# speA (Biosynthetic arginine decarboxylase), Bacteroides thetaiotaomicron

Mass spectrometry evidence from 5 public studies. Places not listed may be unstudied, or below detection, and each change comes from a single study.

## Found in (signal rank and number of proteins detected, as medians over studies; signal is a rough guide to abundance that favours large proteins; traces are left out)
• cultured cells (Bacteroides thetaiotaomicron with Agathobacter rectalis) — no. 720 of 2000 (1 study)
• cultured cells — no. 720 of 1900 (4 studies, 600 to 960)

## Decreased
• total membrane fraction of Bacteroides thetaiotaomicron VPI-5482 cultured anaerobically in rich medium; bamH deletion vs wild type: 1.6x (n=3)